**Proteins of whole adult male Drosophila melanogaster reared on heavy-isotope-labelled yeast**

Male fruit flies were reared from the embryo stage on yeast that had been grown with heavy-isotope lysine and arginine, which labels the flies' proteins so they can be recognised by mass spectrometry. The males were aged at least five days and had mated before five whole flies were pooled for analysis. Such labelled males are used to distinguish male-derived proteins from female ones in the female reproductive tract after mating.

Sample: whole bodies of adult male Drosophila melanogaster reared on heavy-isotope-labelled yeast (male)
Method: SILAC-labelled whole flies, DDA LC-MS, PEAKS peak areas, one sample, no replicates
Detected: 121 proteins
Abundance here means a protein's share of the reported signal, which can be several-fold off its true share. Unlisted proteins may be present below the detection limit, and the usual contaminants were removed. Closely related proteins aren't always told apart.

| rank | gene or accession | protein id | description | share (ppm) |
| --- | --- | --- | --- | --- |
| 1 | Mhc | P05661 | Myosin heavy chain, muscle | 340000 |
| 2 | blw | P35381 | ATP synthase subunit alpha, mitochondrial | 52000 |
| 3 | ATPsynbeta | Q05825 | ATP synthase subunit beta, mitochondrial | 48000 |
| 4 | Adh | P00334 | Alcohol dehydrogenase | 41000 |
| 5 | porin | Q94920 | Voltage-dependent anion-selective channel | 39000 |
| 6 | SERCA | P22700 | Calcium-transporting ATPase sarcoplasmic/endoplasmic reticulum type | 27000 |
| 7 | sesB | Q26365 | ADP,ATP carrier protein | 24000 |
| 8 | Argk1 | P48610 | Arginine kinase 1 | 22000 |
| 9 | FBgn0250814 | FBgn0250814 |  | 18000 |
| 10 | Cs1 | Q9W401 | Probable citrate synthase, mitochondrial | 18000 |
| 11 | Gpdh1 | P13706 | Glycerol-3-phosphate dehydrogenase [NAD(+)], cytoplasmic | 15000 |
| 12 | apolpp | Q9V496 | Apolipophorins | 15000 |
| 13 | Idh3a | Q9VWH4 | Probable isocitrate dehydrogenase [NAD] subunit alpha, mitochondrial | 14000 |
| 14 | Actn | P18091 | Alpha-actinin, sarcomeric | 13000 |
| 15 | ATPsyngamma | O01666 | ATP synthase subunit gamma, mitochondrial | 13000 |
| 16 | Glyp | Q9XTL9 | Glycogen phosphorylase | 13000 |
| 17 | FBgn0032833 | FBgn0032833 |  | 12000 |
| 18 | FBgn0286508 | FBgn0286508 |  | 11000 |
| 19 | GstS1 | P41043 | Glutathione S-transferase S1 | 11000 |
| 20 | Cyt-c-p | P84029 | Cytochrome c-2 | 9900 |
| 21 | FBgn0012036 | FBgn0012036 |  | 9800 |
| 22 | FBgn0003149 | FBgn0003149 |  | 9200 |
| 23 | FBgn0037643 | FBgn0037643 |  | 9100 |
| 24 | Lsp2 | Q24388 | Larval serum protein 2 | 8700 |
| 25 | Hsp83 | P02828 | Heat shock protein 83 | 8600 |
| 26 | fln | P35554 | Flightin | 7800 |
| 27 | FBgn0038271 | FBgn0038271 |  | 7100 |
| 28 | FBgn0034497 | FBgn0034497 |  | 6800 |
| 29 | FBgn0010352 | FBgn0010352 |  | 6200 |
| 30 | Eno | P15007 | Enolase | 6000 |
| 31 | Gdh | P54385 | Glutamate dehydrogenase, mitochondrial | 5600 |
| 32 | FBgn0001248 | FBgn0001248 |  | 5400 |
| 33 | FBgn0039737 | FBgn0039737 |  | 5400 |
| 34 | Hsc70-5 | P29845 | Heat shock 70 kDa protein cognate 5 | 5300 |
| 35 | FBgn0036824 | FBgn0036824 |  | 5200 |
| 36 | Vha26 | P54611 | V-type proton ATPase subunit E | 5200 |
| 37 | FBgn0022160 | FBgn0022160 |  | 4800 |
| 38 | FBgn0037913 | FBgn0037913 |  | 4600 |
| 39 | FBgn0003721 | FBgn0003721 |  | 4000 |
| 40 | FBgn0022355 | FBgn0022355 |  | 3900 |
| 41 | FBgn0283658 | FBgn0283658 |  | 3800 |
| 42 | FBgn0010100 | FBgn0010100 |  | 3800 |
| 43 | FBgn0036969 | FBgn0036969 |  | 3700 |
| 44 | Pdhb | Q7K5K3 | Pyruvate dehydrogenase E1 component subunit beta, mitochondrial | 3500 |
| 45 | FBgn0033879 | FBgn0033879 |  | 3400 |
| 46 | Vha55 | P31409 | V-type proton ATPase subunit B | 3200 |
| 47 | FBgn0283427 | FBgn0283427 |  | 3000 |
| 48 | Atpalpha | P13607 | Sodium/potassium-transporting ATPase subunit alpha | 3000 |
| 49 | ND-75 | Q94511 | NADH-ubiquinone oxidoreductase 75 kDa subunit, mitochondrial | 3000 |
| 50 | Sod1 | P61851 | Superoxide dismutase [Cu-Zn] | 2900 |
| 51 | Mcad | Q9VSA3 | Medium-chain specific acyl-CoA dehydrogenase, mitochondrial | 2800 |
| 52 | Pyk | O62619 | Pyruvate kinase | 2800 |
| 53 | wupA | P36188 | Troponin I | 2800 |
| 54 | FBgn0033027 | FBgn0033027 |  | 2800 |
| 55 | FBgn0027560 | FBgn0027560 |  | 2700 |
| 56 | ATPsynO | Q24439 | ATP synthase subunit O, mitochondrial | 2600 |
| 57 | Hsc70-3 | P29844 | Endoplasmic reticulum chaperone BiP | 2400 |
| 58 | FBgn0037138 | FBgn0037138 |  | 1900 |
| 59 | FBgn0031771 | FBgn0031771 |  | 1900 |
| 60 | FBgn0005666 | FBgn0005666 |  | 1900 |
| 61 | Hsc70-4 | P11147 | Heat shock 70 kDa protein cognate 4 | 1900 |
| 62 | Acp36DE | Q9V3R1 | Accessory gland protein Acp36DE | 1800 |
| 63 | FBgn0028325 | FBgn0028325 |  | 1800 |
| 64 | Zasp52 | A1ZA47 | PDZ and LIM domain protein Zasp | 1800 |
| 65 | Pgi | P52029 | Glucose-6-phosphate isomerase | 1700 |
| 66 | FBgn0037001 | FBgn0037001 |  | 1700 |
| 67 | eEF2 | P13060 | Eukaryotic translation elongation factor 2 | 1600 |
| 68 | FBgn0027580 | FBgn0027580 |  | 1600 |
| 69 | Fer1HCH | Q7KRU8 | Ferritin heavy chain | 1600 |
| 70 | FBgn0040064 | FBgn0040064 |  | 1400 |
| 71 | Pdi | P54399 | Protein disulfide-isomerase | 1400 |
| 72 | FBgn0028987 | FBgn0028987 |  | 1300 |
| 73 | Hsp60A | O02649 | Heat shock protein 60A | 1300 |
| 74 | RpLP0 | P19889 | Large ribosomal subunit protein uL10 | 1200 |
| 75 | RpS4 | P41042 | Small ribosomal subunit protein eS4 | 1200 |
| 76 | Glys | Q9VFC8 | Glycogen [starch] synthase | 1200 |
| 77 | RpL7A | P46223 | Large ribosomal subunit protein eL8 | 1200 |
| 78 | RpS9 | P55935 | Small ribosomal subunit protein uS4 | 1100 |
| 79 | Idgf4 | Q9W303 | Chitinase-like protein Idgf4 | 1100 |
| 80 | FBgn0002719 | FBgn0002719 |  | 1100 |
| 81 | Vha68-2 | Q27331 | V-type proton ATPase catalytic subunit A isoform 2 | 1100 |
| 82 | Pfk | P52034 | ATP-dependent 6-phosphofructokinase | 1100 |
| 83 | FBgn0029823 | FBgn0029823 |  | 1100 |
| 84 | FBgn0035978 | FBgn0035978 |  | 970 |
| 85 | RpS3A | P55830 | Small ribosomal subunit protein eS1 | 950 |
| 86 | RpS15Aa | P48149 | Small ribosomal subunit protein uS8A | 910 |
| 87 | FBgn0030718 | FBgn0030718 |  | 850 |
| 88 | sta | P38979 | Small ribosomal subunit protein uS2 | 760 |
| 89 | Gs2 | P20478 | Glutamine synthetase 2 cytoplasmic | 730 |
| 90 | FBgn0030478 | FBgn0030478 |  | 720 |
| 91 | RpL14 | P55841 | Large ribosomal subunit protein eL14 | 720 |
| 92 | FBgn0034432 | FBgn0034432 |  | 650 |
| 93 | FBgn0030733 | FBgn0030733 |  | 620 |
| 94 | FBgn0039857 | FBgn0039857 |  | 610 |
| 95 | FBgn0284408 | FBgn0284408 |  | 610 |
| 96 | FBgn0024957 | FBgn0024957 |  | 520 |
| 97 | FBgn0020908 | FBgn0020908 |  | 440 |
| 98 | FBgn0032350 | FBgn0032350 |  | 420 |
| 99 | FBgn0029155 | FBgn0029155 |  | 400 |
| 100 | VhaSFD | Q9V3J1 | V-type proton ATPase subunit H | 380 |
| 101 | Obsc | A8DYP0 | Protein Obscurin | 370 |
| 102 | FBgn0034645 | FBgn0034645 |  | 350 |
| 103 | RpL36 | P49630 | Large ribosomal subunit protein eL36 | 340 |
| 104 | Phb1 | P24156 | Prohibitin 1 | 300 |
| 105 | RpS18 | P41094 | Small ribosomal subunit protein uS13 | 300 |
| 106 | Fer2LCH | Q9VA83 | Ferritin light chain | 300 |
| 107 | Idgf6 | Q23997 | Imaginal disk growth factor 6 | 280 |
| 108 | alpha-Spec | P13395 | Spectrin alpha chain | 220 |
| 109 | FBgn0015808 | FBgn0015808 |  | 170 |
| 110 | Mfe2 | Q9VXJ0 | Peroxisomal multifunctional enzyme type 2 | 160 |
| 111 | FBgn0031913 | FBgn0031913 |  | 150 |
| 112 | Pgm1 | Q9VUY9 | Phosphoglucomutase 1 | 130 |
| 113 | FBgn0037912 | FBgn0037912 |  | 95 |
| 114 | Aralar | Q9VA73 | Electrogenic aspartate/glutamate antiporter Aralar, mitochondrial | 82 |
| 115 | RpL4 | P09180 | Large ribosomal subunit protein uL4 | 65 |
| 116 | eEF1beta | O96827 | Probable elongation factor 1-beta | 61 |
| 117 | ND-42 | P91929 | NADH dehydrogenase [ubiquinone] 1 alpha subcomplex subunit 10, mitochondrial | 51 |
| 118 | FBgn0051075 | FBgn0051075 |  | 25 |
| 119 | FBgn0026418 | FBgn0026418 |  | 20 |
| 120 | Mlp84B | Q24400 | Muscle LIM protein Mlp84B | 14 |
| 121 | RpL10Ab | Q9VTP4 | Large ribosomal subunit protein uL1 | 6.1 |

Muscle myosin heavy chain dominates, followed by mitochondrial energy proteins such as ATP synthase subunits, porin, the ADP/ATP carrier and citrate synthase, reflecting the large, highly oxidative flight musculature. Arginine kinase and SERCA, both central to muscle energy buffering and calcium cycling, also rank near the top. Yolk proteins are not among the most abundant rows, as expected for males. Values are each protein's share of the total signal, not absolute amounts.